== Oleosin family protein (At3g18570), Arabidopsis thaliana ==

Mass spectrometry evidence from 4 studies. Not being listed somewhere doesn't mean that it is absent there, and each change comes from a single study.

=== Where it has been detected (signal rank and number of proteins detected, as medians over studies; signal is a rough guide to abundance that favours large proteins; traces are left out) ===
- dry seed — #200 of 2800 (1 study)
- seed — #560 of 7800 (1 study)

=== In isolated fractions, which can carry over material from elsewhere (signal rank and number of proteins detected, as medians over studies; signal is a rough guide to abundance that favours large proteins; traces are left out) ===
- seed, monosomes — #390 of 6300 (1 study)
- seed, polysomes — #970 of 6400 (1 study)

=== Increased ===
- Cvi-0 vs Col-0, imbibed seeds, monosomal fraction, in seeds of Arabidopsis thaliana accession Cvi-0 vs seeds of Arabidopsis thaliana accession Col-0: 3.9-fold (n=3)

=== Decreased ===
- YFP-AFP2 overexpression vs Col-0 wild type, in dry seeds of Arabidopsis thaliana: 2.3-fold (n=3)
- Cvi-0 vs Col-0, imbibed seeds, polysomal fraction, in seeds of Arabidopsis thaliana accession Cvi-0 vs seeds of Arabidopsis thaliana accession Col-0: 3.9-fold (n=3)
- heterozygous uS10c deletion vs wild type, in 3-day-old Arabidopsis thaliana seedlings: 3-fold (n=3)
- bpg2 mutant with heterozygous uS10c deletion vs wild type, in 3-day-old Arabidopsis thaliana seedlings: 1.7-fold (n=3)